**POD1 (APx1-Cytosolic Ascorbate Peroxidase) in Zea mays**

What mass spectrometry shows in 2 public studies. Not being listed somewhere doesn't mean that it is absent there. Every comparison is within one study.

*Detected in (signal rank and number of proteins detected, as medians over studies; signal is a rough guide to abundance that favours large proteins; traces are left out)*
- callus [#92 of 1400 (1 study)]
- embryo [#210 of 1700 (1 study)]

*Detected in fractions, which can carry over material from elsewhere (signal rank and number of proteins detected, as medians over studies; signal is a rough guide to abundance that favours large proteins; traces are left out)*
- leaf, depleted of abundant proteins [#73 of 2100 (1 study)]

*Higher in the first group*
- callus induced in culture from immature zygotic embryos of maize Tuxpeño VS-535 vs immature zygotic embryos of maize Tuxpeño VS-535; callus induced from immature embryo (one month) vs immature embryo: 2.2× (n=3)
- callus induced in culture from mature zygotic embryos of maize Tuxpeño VS-535 vs mature zygotic embryos of maize Tuxpeño VS-535; callus induced from mature embryo (one month) vs mature embryo: 1.9× (n=3)
- RuBisCO-depleted leaf extracts of maize inbred B73; drought (10 days) vs well-watered, in inbred B73: 3.1× (n=3)

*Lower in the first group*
- mature zygotic embryos of maize Tuxpeño VS-535 vs immature zygotic embryos of maize Tuxpeño VS-535; mature embryo vs immature embryo: 1.7× (n=3)